## HMGN3 (High mobility group nucleosome-binding domain-containing protein 3) in Gallus gallus [Q5ZIR5]

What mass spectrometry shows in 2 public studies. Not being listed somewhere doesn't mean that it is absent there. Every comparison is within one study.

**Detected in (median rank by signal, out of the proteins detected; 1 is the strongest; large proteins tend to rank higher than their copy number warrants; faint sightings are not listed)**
brain  #3700 of 6300 (1 study)

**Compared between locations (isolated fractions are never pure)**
Gallus gallus embryo cells; migrasomes (collagen) vs cell body: 4.9x lower (n=3)
Gallus gallus embryo cells; migrasomes (trypsin) vs cell body: 5.6x lower (n=2)